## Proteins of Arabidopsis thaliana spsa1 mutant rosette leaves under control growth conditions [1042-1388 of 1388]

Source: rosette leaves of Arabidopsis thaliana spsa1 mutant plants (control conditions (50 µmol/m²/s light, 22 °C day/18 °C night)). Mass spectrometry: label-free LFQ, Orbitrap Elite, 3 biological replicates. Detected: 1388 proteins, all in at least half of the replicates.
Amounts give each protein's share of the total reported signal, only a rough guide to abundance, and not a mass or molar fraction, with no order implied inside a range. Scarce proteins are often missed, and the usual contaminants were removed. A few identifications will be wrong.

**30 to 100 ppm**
Xanthoxin dehydrogenase (ABA2); ABC transporter I family member 6, chloroplastic (ABCI6); Protein ABCI7, chloroplastic (ABCI7); ATP-citrate synthase alpha chain protein 1 (ACLA-1/ACLA-2); Probable ADP-ribosylation factor GTPase-activating protein AGD9 (AGD9); Ankyrin repeat domain-containing protein 2B (AKR2B); THO complex subunit 4A (ALY1); Peptide chain release factor APG3, chloroplastic (APG3); 5'-adenylylsulfate reductase 2, chloroplastic (APR2); Actin-related protein 4 (ARP4); Probable elongation factor 1-gamma 1 (At1g09640); Predicted pyridoxal phosphate-dependent enzyme, YBL036C type (AT1G11930); unknown protein (At1g16210); 3-oxoacyl-[acyl-carrier-protein] reductase, chloroplastic (At1g24360); unknown protein (At1g33810); Co-chaperone GrpE family protein (AT1G36390.2); Single hybrid motif superfamily protein (At1g52670); anthranilate phosphoribosyltransferase, putative (AT1G70570); Proteinase inhibitor, propeptide (At1g71950); Survival protein SurE-like phosphatase/nucleotidase (AT1G72880); EP1-like glycoprotein 1 (At1g78820); plastid transcriptionally active 17 (At1g80480).
FUNCTIONS IN: molecular_function unknown (AT2G30695); Probable fructokinase-1 (At2g31390/At1g06030/At1g06020); Lactoylglutathione lyase / glyoxalase I family protein (AT2G32090.2); 3-phosphoshikimate 1-carboxyvinyltransferase, chloroplastic (At2g45300); Protein of unknown function, DUF642 (AT3G08030); unknown protein (AT3G10020); Adenine nucleotide alpha hydrolases-like superfamily protein (At3g17020); Protein of unknown function (DUF1350) (AT3G43540); alpha/beta-Hydrolases superfamily protein (At3g47590); unknown protein (At3g56290); Uncharacterized protein At3g61260 (At3g61260); 3-hydroxyisobutyryl-CoA hydrolase-like protein 3, mitochondrial (At4g13360); Methionine--tRNA ligase, cytoplasmic (At4g13780); Uncharacterized protein At4g15545 (At4g15545); Cyclic phosphodiesterase (At4g18930); SPFH/Band 7/PHB domain-containing membrane-associated protein family (At4g27585); pfkB-like carbohydrate kinase family protein (AT4G28706); Nucleoid-associated protein At4g30620, chloroplastic (At4g30620); NAD(P)-binding Rossmann-fold superfamily protein (AT4G31530); Calcium-dependent lipid-binding (CaLB domain) family protein (At4g34150); Coatomer subunit gamma (At4g34450); Argininosuccinate lyase, chloroplastic (At5g10920).
Nascent polypeptide-associated complex subunit alpha-like protein 3 (At5g13850); 30S ribosomal protein, putative (At5g24490); P-loop containing nucleoside triphosphate hydrolases superfamily protein (At5g35970); Domain of unknown function (DUF1995) (At5g48790); Probable bifunctional methylthioribulose-1-phosphate dehydratase/enolase-phosphatase E1 (At5g53850); GroES-like zinc-binding alcohol dehydrogenase family protein (AT5G63620.2); Thioredoxin superfamily protein (At5g65840); ATP synthase subunit b, chloroplastic (atpF); Protein BOLA4, chloroplastic/mitochondrial (BOLA4); Cytosolic calcium-binding protein 2 (CCaP2); T-complex protein 1 subunit zeta 2 (CCT6B/CCT6A); Cytidine deaminase 1 (CDA1); Clp protease adapter protein ClpF, chloroplastic (CLPF); ATP-dependent Clp protease proteolytic subunit-related protein 4, chloroplastic (CLPR4); Cytochrome c oxidase subunit 5b-1, mitochondrial (COX5B-1); Cytochrome b5 isoform E (CYTB5-E); Protease Do-like 2, chloroplastic (DEGP2); Phragmoplastin DRP1E (DRP1E); Pyruvate dehydrogenase E1 component subunit beta-3, chloroplastic (E1-BETA-2/PDH-E1 BETA); Eukaryotic translation initiation factor 6-2 (EIF6-2); Threonine--tRNA ligase, chloroplastic/mitochondrial 2 (EMB2761); Embryogenesis-like protein (EML).
Cytosolic enolase 3 (ENO3); Expansin-like A1 (EXLA1/EXLA3); Farnesoic acid carboxyl-O-methyltransferase (FAMT); Bifunctional bis(5'-adenosyl)-triphosphatase/adenylylsulfatase FHIT (FHIT); 6-phosphofructo-2-kinase/fructose-2,6-bisphosphatase (FKFBP); Fasciclin-like arabinogalactan protein 8 (FLA8); Clustered mitochondria protein (FMT); Glucose-6-phosphate 1-dehydrogenase 1, chloroplastic (G6PD1); Glucose-6-phosphate 1-dehydrogenase 5, cytoplasmic (G6PD5); Probable hydroxyacylglutathione hydrolase 2, chloroplastic (GLX2-4); Monothiol glutaredoxin-S15, mitochondrial (GRXS15); Heat shock 70 kDa protein 16 (HSP70-16); Heat shock 70 kDa protein 17 (HSP70-17); 4-diphosphocytidyl-2-C-methyl-D-erythritol kinase, chloroplastic (ISPE); Isovaleryl-CoA dehydrogenase, mitochondrial (IVD); 3-oxoacyl-[acyl-carrier-protein] synthase II, chloroplastic (KAS2); Photosystem I chlorophyll a/b-binding protein 3-1, chloroplastic (LHCA3); Non-specific lipid transfer protein GPI-anchored 1 (LTPG1); Methionine aminopeptidase 1B, chloroplastic (MAP1B); Multiple organellar RNA editing factor 8, chloroplastic/mitochondrial (MORF8); Multiple organellar RNA editing factor 9, chloroplastic (MORF9); Mitogen-activated protein kinase 4 (MPK4).
Methylthioribose kinase (MTK); NAD-dependent malic enzyme 1, mitochondrial (NAD-ME1); Nitrilase 3 (NIT3); Methionine--tRNA ligase, chloroplastic/mitochondrial (OVA1); Glutamine--tRNA ligase, cytoplasmic (OVA9); Patellin-4 (PATL4); Peroxidase 12 (PER12); Prefoldin subunit 3 (PFD3); Prefoldin subunit 6 (PFD6); ATP-dependent 6-phosphofructokinase 7 (PFK7); Photosynthetic NDH subunit of lumenal location 1, chloroplastic (PNSL1); Protein disulfide isomerase pTAC5, chloroplastic (PTAC5); Phosphoribosylformylglycinamidine cyclo-ligase, chloroplastic (PUR5); Transcription factor Pur-alpha 1 (PURA1); Abscisic acid receptor PYR1 (PYR1); DNA repair RAD52-like protein 2, chloroplastic (RAD52-2); RAN GTPase-activating protein 1 (RANGAP1); Polyadenylate-binding protein RBP45B (RBP45B); Polyadenylate-binding protein RBP47A (RBP47A); Probable cysteine protease RD21B (RD21B); Protein REDUCED CHLOROPLAST COVERAGE 2 (REC2); Large ribosomal subunit protein uL13z (RPL13AA/RPL13AC).
Large ribosomal subunit protein uL18z (RPL5A); 26S proteasome non-ATPase regulatory subunit 12 homolog A (RPN5A); Small ribosomal subunit protein bS20c (RPS20); Glycine-rich RNA-binding protein RZ1C (RZ1C); Serine carboxypeptidase-like 51 (SCPL51); Protein translocase subunit SECA1, chloroplastic (SECA1); Rhodanese-like domain-containing protein 11, chloroplastic (STR11); Thiosulfate/3-mercaptopyruvate sulfurtransferase 2 (STR2); Small ubiquitin-related modifier 1 (SUMO1); Protein TIC 22, chloroplastic (TIC22); Eukaryotic translation initiation factor 3 subunit A (TIF3A1); TSK-associating protein 1 (TSA1); Tryptophan synthase beta chain 1, chloroplastic (TSB1/TSB2); Ribonuclease TUDOR 1 (TSN1); UDP-glucuronic acid decarboxylase 5 (UXS5/UXS3/UXS6); Enhancer of mRNA-decapping protein 4 (VCS); V-type proton ATPase subunit H (VHA-H); Villin-4 (VLN4); Zeaxanthin epoxidase, chloroplastic (ZEP).

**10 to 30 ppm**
Acylamino-acid-releasing enzyme (AARE); Adenosine kinase 2 (ADK2); Alpha-galactosidase 2 (AGAL2); Acetolactate synthase small subunit 1, chloroplastic (AHASS1); Acetolactate synthase small subunit 2, chloroplastic (AHASS2); AT-hook motif nuclear-localized protein 14 (AHL14); Subtilisin-like protease SBT5.3 (AIR3); Aminopeptidase P2 (APP2); ATP sulfurylase 4, chloroplastic (APS4); Adenine phosphoribosyltransferase 1, chloroplastic (APT1); Adenine phosphoribosyltransferase 3 (APT3/APT4); L-ascorbate peroxidase T, chloroplastic (APXT); NAD(P)-linked oxidoreductase superfamily protein (At1g04420); ubiquitin-associated (UBA)/TS-N domain-containing protein (At1g04850); Zinc finger CCCH domain-containing protein 4 (At1g07360/At2g29580); Transducin/WD40 repeat-like superfamily protein (At1g15470); light harvesting complex photosystem II subunit 6 (AT1G15820.1); Inosine-5'-monophosphate dehydrogenase 2 (At1g16350); unknown protein (AT1G16810); DNAJ heat shock N-terminal domain-containing protein (AT1G21080); Thioredoxin superfamily protein (AT1G21350).
Uncharacterized protein At1g32220, chloroplastic (At1g32220); Leucine-rich repeat (LRR) family protein (At1g33590); alpha/beta-Hydrolases superfamily protein (AT1G35420); Leucine-rich repeat protein kinase family protein (AT1G51805.1); Beta-ketoacyl-[acyl-carrier-protein] synthase III, chloroplastic (At1g62640); Nuclear transport factor 2 (NTF2) family protein with RNA binding (RRM-RBD-RNP motifs) domain (AT1G69250); NAD(P)-binding Rossmann-fold superfamily protein (AT1G72640); Probable phosphoribosylformylglycinamidine synthase, chloroplastic/mitochondrial (At1g74260); Chaperone DnaJ-domain superfamily protein (AT1G77930); Molecular chaperone Hsp40/DnaJ family protein (AT1G80030); NADH dehydrogenase [ubiquinone] 1 beta subcomplex subunit 7 (At2g02050); Methylthioribose-1-phosphate isomerase (At2g05830); SWIB/MDM2 domain superfamily protein (At2g14880); lumazine-binding family protein (At2g20690); unknown protein (AT2G21385); Pathogenesis-related thaumatin superfamily protein (At2g28790); RNA-binding (RRM/RBD/RNP motifs) family protein (At2g33410); Uncharacterized protein At2g34160 (At2g34160); Uncharacterized protein At2g34460, chloroplastic (At2g34460); ureidoglycolate hydrolases (At2g35820); unknown protein (AT3G02900).
Probable NADH dehydrogenase [ubiquinone] 1 alpha subcomplex subunit 12 (At3g03100); At3g05070 (At3g05070); REF/SRPP-like protein At3g05500 (At3g05500); Tetratricopeptide repeat (TPR)-like superfamily protein (At3g05625); Kinase-related protein of unknown function (DUF1296) (At3g07660); Galactose oxidase/kelch repeat superfamily protein (AT3G07720.1); NADH dehydrogenase [ubiquinone] 1 alpha subcomplex subunit 6 (At3g12260); evolutionarily conserved C-terminal region 5 (AT3G13060); FUNCTIONS IN: molecular_function unknown (At3g18790); Protein of unknown function (DUF3223) (At3g46630); Galactose mutarotase-like superfamily protein (AT3G47800.1); Adaptin ear-binding coat-associated protein 1 NECAP-1 (At3g58600); unknown protein (At3g59840); alpha/beta-Hydrolases superfamily protein (AT3G60340); Eukaryotic aspartyl protease family protein (AT3G61820.1); unknown protein (At4g01897); NADH dehydrogenase [ubiquinone] flavoprotein 2, mitochondrial (At4g02580); Isoleucine--tRNA ligase, cytoplasmic (At4g10320); Probable ribosome-binding factor A, chloroplastic (At4g34730); Serine carboxypeptidase S28 family protein (AT4G36190); Tropinone reductase homolog At5g06060 (At5g06060).
P-loop containing nucleoside triphosphate hydrolases superfamily protein (AT5G11480.1); Glycosyl hydrolase family protein (AT5G20950); unknown protein (AT5G37360.1); tryptophan synthase beta type 2 (AT5G38530.1); Ubiquitin-like superfamily protein (At5g42220); Eukaryotic translation initiation factor 3 subunit 7 (eIF-3) (At5g44320); Thylakoid lumenal 15.0 kDa protein 2, chloroplastic (At5g52970); Dihydrolipoyllysine-residue succinyltransferase component of 2-oxoglutarate dehydrogenase complex 1, mitochondrial (At5g55070/At4g26910); Pyruvate kinase family protein (AT5G56350.1); Ubiquitin-like superfamily protein (AT5G57860.3); Cytochrome c oxidase, subunit Vib family protein (AT5G58005); Aldolase-type TIM barrel family protein (AT5G64250); Octicosapeptide/Phox/Bem1p family protein (At5g64430); Chaperone protein dnaJ 2 (ATJ2); Probable beta-D-xylosidase 6 (BXL6); Protein C2-DOMAIN ABA-RELATED 7 (CAR7); T-complex protein 1 subunit delta (CCT4); ESCRT-related protein CHMP1B (CHMP1B/CHMP1A); ATP-dependent Clp protease proteolytic subunit 2, mitochondrial (CLPP2); Molybdopterin biosynthesis protein CNX1 (CNX1); Dehydrin COR47 (COR47).
31 kDa ribonucleoprotein, chloroplastic (CP31A); Cell division protein FtsY homolog, chloroplastic (CPFTSY); Chaperonin 60 subunit beta 3, chloroplastic (CPN60B3); Protein CHLORORESPIRATORY REDUCTION 41, chloroplastic (CRR41); Cysteine-rich repeat secretory protein 55 (CRRSP55); Citrate synthase 3, peroxisomal (CSY3); Citrate synthase 4, mitochondrial (CSY4); Probable carboxylesterase 5 (CXE5); Cyclase-like protein 2 (CYCLASE2); Bifunctional L-3-cyanoalanine synthase/cysteine synthase D1 (CYSD1); Glutathione S-transferase DHAR2 (DHAR2); Phospho-2-dehydro-3-deoxyheptonate aldolase 1, chloroplastic (DHS1); Dirigent protein 20 (DIR20); 4-alpha-glucanotransferase DPE1, chloroplastic/amyloplastic (DPE1); Glycine--tRNA ligase, chloroplastic/mitochondrial 2 (EDD1); Eukaryotic initiation factor 4A-III homolog (EIF4A3); Bifunctional 3-dehydroquinate dehydratase/shikimate dehydrogenase, chloroplastic (EMB3004); Electron transfer flavoprotein subunit alpha, mitochondrial (ETFA); Ferritin-1, chloroplastic (FER1); Flavin mononucleotide hydrolase 1, chloroplatic (FHY1); GEM-like protein 1 (FIP1).
Peptidyl-prolyl cis-trans isomerase FKBP18, chloroplastic (FKBP18); Fasciclin-like arabinogalactan protein 7 (FLA7); Gamma-glutamyl peptidase 1 (GGP1); Heterodimeric geranylgeranyl pyrophosphate synthase small subunit, chloroplastic (GGR); Nitrogen regulatory protein P-II homolog (GLB1); Guanosine deaminase (GSDA); Probable 2-oxoacid dependent dioxygenase (GSL-OH); Glutathione S-transferase U16 (GSTU16); Glutathione S-transferase U5 (GSTU5); Homocysteine S-methyltransferase 2 (HMT-2); Stress-response A/B barrel domain-containing protein HS1 (HS1); Translation initiation factor IF3-4, chloroplastic (IF3-4); Indole-3-glycerol phosphate synthase, chloroplastic (IGPS); Phosphatase IMPL1, chloroplastic (IMPL1); Isopentenyl-diphosphate Delta-isomerase II, chloroplastic (IPP2); Isoamylase 3, chloroplastic (ISA3); K(+) efflux antiporter 1, chloroplastic (KEA1); Long chain acyl-CoA synthetase 6, peroxisomal (LACS6); La-related protein 6B (LARP6B); Lectin-like protein LEC (LEC); L-galactose dehydrogenase (LGALDH).
Chlorophyll a-b binding protein CP29.1, chloroplastic (LHCB4.1); Cytokinin riboside 5'-monophosphate phosphoribohydrolase LOG8 (LOG8); 5-methyltetrahydropteroyltriglutamate--homocysteine methyltransferase 2 (MS2); Peptide methionine sulfoxide reductase B1, chloroplastic (MSRB1); N-terminal acetyltransferase A complex catalytic subunit NAA10 (NAA10); NAD-dependent malic enzyme 2, mitochondrial (NAD-ME2); Acetylglutamate kinase, chloroplastic (NAGK); Nucleoside diphosphate kinase III, chloroplastic/mitochondrial (NDPK3/NDK4); NifU-like protein 1, chloroplastic (NIFU1); NADPH:quinone oxidoreductase (NQR); DNA-directed RNA polymerases II, IV and V subunit 3 (NRPB3); Nuclear-pore anchor (NUA); Nudix hydrolase 14, chloroplastic (NUDT14); Outer envelope protein 64, chloroplastic (OEP64); Light-harvesting complex-like protein OHP2, chloroplastic (OHP2); Serine--tRNA ligase, chloroplastic/mitochondrial (OVA7); Proteasome subunit alpha type-7-B (PAD2); Serine/threonine-protein phosphatase 5 (PAPP5); Anthranilate phosphoribosyltransferase, chloroplastic (PAT1); PYK10-binding protein 1 (PBP1); Proliferating cellular nuclear antigen 1 (PCNA).
15-cis-phytoene desaturase, chloroplastic/chromoplastic (PDS); Pyrophosphate--fructose 6-phosphate 1-phosphotransferase subunit alpha 1 (PFP-ALPHA1); Prohibitin-2, mitochondrial (PHB2); Plastidial pyruvate kinase 3, chloroplastic (PKP3); Protein PLASTID MOVEMENT IMPAIRED 1 (PMI1); Phosphomannomutase (PMM); Photosynthetic NDH subunit of lumenal location 3, chloroplastic (PNSL3); 16 kDa phloem protein 2 (PP16-2); Phosphoenolpyruvate carboxylase 1 (PPC1/PPC3); Pyruvate, phosphate dikinase 1, chloroplastic (PPDK); Peptide chain release factor PrfB1, chloroplastic (PRFB1); Pre-mRNA-processing factor 19 homolog 1 (PRP19A); Protein-tyrosine-phosphatase PTP1 (PTP1); Dihydroorotase, mitochondrial (PYR4); Riboflavin biosynthesis protein PYRD, chloroplastic (PYRD); Ubiquitin receptor RAD23c (RAD23C); DNA repair RAD52-like protein 1, mitochondrial (RAD52-1); Protein RAE1 (RAE1); Chaperonin-like RbcX protein 2, chloroplastic (RBCX2); Glycine-rich RNA-binding protein 3, mitochondrial (RBG3); Probable cysteine protease RDL2 (RDL2).
DEAD-box ATP-dependent RNA helicase 38 (RH38); Heterogeneous nuclear ribonucleoprotein 1 (RNP1); Large ribosomal subunit protein eL27x (RPL27C/RPL27B); Large ribosomal subunit protein uL10y (RPP0B/RPP0A/RPP0C); Small ribosomal subunit protein uS13c (RPS13); Small ribosomal subunit protein eS17x (RPS17C/RPS17B/RPS17D/…); Small ribosomal subunit protein uS8c (rps8); 26S proteasome regulatory subunit 4 homolog A (RPT2A/RPT2B); 26S proteasome regulatory subunit 10B homolog A (RPT4A); Serine carboxypeptidase-like 26 (SCPL26); Serine carboxypeptidase-like 46 (SCPL46); Serine carboxypeptidase-like 8 (SCPL8); Short-chain dehydrogenase/reductase SDRA (SDRA); Protein transport protein SEC31 homolog B (SEC31B); SH3 domain-containing protein 2 (SH3P2); Serine hydroxymethyltransferase 2, mitochondrial (SHM2); Protein SUPPRESSOR OF QUENCHING 1, chloroplastic (SOQ1); Cytosolic sulfotransferase 16 (SOT16); Cytosolic sulfotransferase 17 (SOT17); Cytosolic sulfotransferase 18 (SOT18); Sulfite oxidase (SOX).
Starch synthase 3, chloroplastic/amyloplastic (SS3); 3-isopropylmalate dehydratase small subunit 2 (SSU2); 3-isopropylmalate dehydratase small subunit 3 (SSU3); Tubulin-folding cofactor A (TFCA); Phosphomethylpyrimidine synthase, chloroplastic (THIC); Mitochondrial import inner membrane translocase subunit TIM8 (TIM8); UBP1-associated protein 2C (UBA2C); Ubiquitin-conjugating enzyme E2 variant 1C (UEV1C); UDP-glycosyltransferase 71B1 (UGT71B1); Mitochondrial outer membrane protein porin 1 (VDAC1); Mitochondrial outer membrane protein porin 2 (VDAC2); V-type proton ATPase subunit F (VHA-F); Villin-2 (VLN2); Vegetative storage protein 1 (VSP1); Vesicle transport v-SNARE 11 (VTI11); LIM domain-containing protein WLIM1 (WLIM1); Xyloglucan endotransglucosylase/hydrolase protein 24 (XTH24); Protein YCF54, chloroplastic (YCF54).

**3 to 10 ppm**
Aminopeptidase P1 (APP1); Acireductone dioxygenase 4 (ARD4); Uncharacterized oxidoreductase At1g06690, chloroplastic (At1g06690); Phosphoenolpyruvate carboxylase family protein (AT2G43180); unknown protein (AT5G08540.1); Probable pectate lyase 22 (At5g63180); Beta-galactosidase 1 (BGAL1); Bifunctional aspartate aminotransferase and glutamate/aspartate-prephenate aminotransferase (PAT); Prefoldin subunit 1 (PFD1); Sorting nexin 2A (SNX2A); Tryptophan synthase alpha chain (TRPA1).